**RTC3, Restriction of telomere capping protein 3, Saccharomyces cerevisiae**

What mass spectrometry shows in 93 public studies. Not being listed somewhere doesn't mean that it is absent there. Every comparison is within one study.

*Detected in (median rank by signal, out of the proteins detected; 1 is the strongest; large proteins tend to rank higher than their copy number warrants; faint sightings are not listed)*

• colonies: #420 of 2500 (1 study)
• meiotic cells: #650 of 2600 (1 study)
• cultured cells: #720 of 3000 (79 studies, middle half 370 to 1100)

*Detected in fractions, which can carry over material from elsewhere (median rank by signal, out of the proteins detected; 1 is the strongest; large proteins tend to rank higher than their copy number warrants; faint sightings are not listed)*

• cultured cells, mitochondria: #600 of 4100 (1 study)
• cultured cells, vacuoles: #430 of 2000 (1 study)
• cultured cells, soluble fraction: #660 of 2700 (1 study)

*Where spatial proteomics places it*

• cytosol: yeast cells

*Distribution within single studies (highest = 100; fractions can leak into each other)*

• fractions of cultured cells: 30 kDa filter retentate 100, 50 kDa filter retentate 50, 100 kDa filter retentate 20

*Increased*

• wild-type Saccharomyces cerevisiae cells grown in SCD medium; tunicamycin (4 h) vs untreated: 69× (n=4)
• wild-type Saccharomyces cerevisiae cells grown in SCD medium; tunicamycin (2 h) vs untreated: 4.6× (n=4)
• wild-type Saccharomyces cerevisiae cells grown in SCD medium; rpn4 deletion vs wild type, both untreated: 8.8× (n=4)
• wild-type Saccharomyces cerevisiae cells grown in SCD medium; tunicamycin (4 h) vs untreated, in rpn4 deletion cells: 4.6× (n=4)
• Saccharomyces cerevisiae cultures (total lysate); 37 °C for 30 min vs 25 °C: 7.7× (n=3)
• Saccharomyces cerevisiae cultures (total lysate); 42 °C for 30 min vs 25 °C: 7.2× (n=3)
• soluble fraction of Saccharomyces cerevisiae cultures; 37 °C for 30 min vs 25 °C: 21× (n=6)
• soluble fraction of Saccharomyces cerevisiae cultures; 42 °C for 30 min vs 25 °C: 24× (n=6); this study has 3 more such comparisons
• BY4741 yeast cells; NatB catalytic subunit (naa20) knockout vs wild type, both in synthetic complete medium at 30 °C: 2.6× (n=4)
• BY4741 yeast cells; NatA knockout vs wild type, both grown on glycerol: 3.4× (n=3)
• Saccharomyces cerevisiae cells in culture, treated with bortezomib; heat stress 37 °C for 30 min vs 25 °C, both with bortezomib: 7.2× (n=3)
• Saccharomyces cerevisiae cells in culture, treated with bortezomib; heat stress 42 °C for 30 min vs 25 °C, both with bortezomib: 13× (n=3)
• Saccharomyces cerevisiae cells; 42 °C for 60 min vs 25 °C, wild type: 33× (n=3)
• Saccharomyces cerevisiae cells; 37 °C for 60 min vs 25 °C, wild type: 18× (n=2)
• Saccharomyces cerevisiae anchor-away strain cells; 42 °C for 30 min vs 25 °C, control strain: 22× (n=3)
• Saccharomyces cerevisiae BY4741 yeast cells; GC7 vs no GC7, both in spe1 deletion under 6 h nitrogen starvation: 2× (n=4)
• Saccharomyces cerevisiae BY4741 cells grown in YPD; 41°C for 4 h vs 25°C, in wild-type: 8.3× (n=3)
• formaldehyde cross-linked total lysate (low-speed clarified) of Saccharomyces cerevisiae cells expressing Myc-tagged Tpk3; heat stress (39 C) vs unstressed: quantified only in heat stress (n=3)
• Saccharomyces cerevisiae BY4741 cells; 2 h glycerol at 37°C vs glucose, wild type: 6.7× (n=4)
• clarified lysate of Saccharomyces cerevisiae BY4742 cells from log-phase culture; desiccated and rehydrated soluble fraction vs total lysate: 3.1× (n=3)
• Saccharomyces cerevisiae cells; ethanol vs glucose as carbon source, wild type: 1.5× (n=4)
• whole-cell lysates of W303 yeast expressing V5-Pdr3; PSD1 overexpression import stress vs no stress: 1.6× (n=3)
• haploid Saccharomyces cerevisiae cells grown in SCD medium; prior heat shock vs no heat shock, 1 h glucose starvation: 5.7× (n=4)
• haploid Saccharomyces cerevisiae cells grown in SCD medium; prior heat shock vs no heat shock, 20 h glucose starvation: 4.6× (n=4)
• haploid Saccharomyces cerevisiae cells grown in SCD medium; prior heat shock vs no heat shock, 1 h glucose starvation with antimycin A: 5.3× (n=4)
• haploid Saccharomyces cerevisiae cells grown in SCD medium; prior heat shock vs no heat shock, 20 h glucose starvation with antimycin A: 6× (n=4)

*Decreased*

• whole-cell extract of alpha-factor G1-arrested Saccharomyces cerevisiae cells; Zeocin vs untreated, in wild-type cells: 1.8× (n=3)
• whole-cell extract of alpha-factor G1-arrested Saccharomyces cerevisiae cells; Zeocin vs untreated, in arp8 deletion cells: 2.5× (n=3)
• whole-cell extract of alpha-factor G1-arrested Saccharomyces cerevisiae cells; Zeocin vs untreated, in nhp6a nhp6b double deletion cells: 1.6× (n=3)
• Saccharomyces cerevisiae cells; Hsf1 depletion with Msn2/Msn4 deletion vs wild type, at 37 °C for 60 min: 110× (n=2)
• Saccharomyces cerevisiae cells; Hsf1 depletion with Msn2/Msn4 deletion vs wild type, at 42 °C for 60 min: 270× (n=3)
• Saccharomyces cerevisiae cells; Hsf1 depletion with Msn2/Msn4 deletion vs wild type, at 25 °C: 45× (n=3)
• Saccharomyces cerevisiae anchor-away strain cells; Hsf1 depletion with Msn2/Msn4 deletion vs control strain, at 37 °C for 30 min: quantified only in Control 37C (n=3)
• Saccharomyces cerevisiae anchor-away strain cells; Hsf1 depletion with Msn2/Msn4 deletion vs control strain, at 42 °C for 30 min: quantified only in Control 42C (n=3)
• Saccharomyces cerevisiae cells; 2 h recovery vs YPE growth, wild type: 1.7× (n=3)
• Saccharomyces cerevisiae cells grown on synthetic minimal glucose medium for 24 h; PMR1 deletion vs wild type: 1.3× (n=3)
• Saccharomyces cerevisiae W303-derived yeast cells; pho81 deletion vs wild type, both under phosphate starvation: 2.3× (n=3)
• Saccharomyces cerevisiae W303-derived yeast cells; atg13 pho81 double deletion vs wild type, both under phosphate starvation: 2.3× (n=3)
• Saccharomyces cerevisiae W303-derived yeast cells; atg13 deletion vs wild type, both under nitrogen starvation: 2.1× (n=3)
• Saccharomyces cerevisiae W303-derived yeast cells; atg13 pho81 double deletion vs wild type, both under nitrogen starvation: 2× (n=3)
• whole-cell lysates of W303 yeast expressing V5-Pdr3; Su9 presequence-Mge1 vs native Mge1, both under PSD1 overexpression stress: 1.6× (n=3)
• whole cells of Saccharomyces cerevisiae strain BY4741; oleate vs glucose as carbon source: 2× (n=4)

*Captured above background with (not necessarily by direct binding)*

• anti-GFP pull-downs from Saccharomyces cerevisiae rho0 cells lacking mitochondrial DNA grown in galactose medium; Hsp78-GFP pull-down vs control pull-down, both in rho0 cells: quantified only in rho0 Hsp78-GFP (n=4)
• anti-FLAG pull-downs from Saccharomyces cerevisiae cells; FLAG-tagged Jlp2 pull-down vs HA-tagged Jlp2 control: 13× (n=4)
• streptavidin pull-downs of biotinylated proteins from isolated mitochondria of Saccharomyces cerevisiae; intermembrane space APEX vs no APEX, wild type: quantified only in WT IMS-APEX (n=4)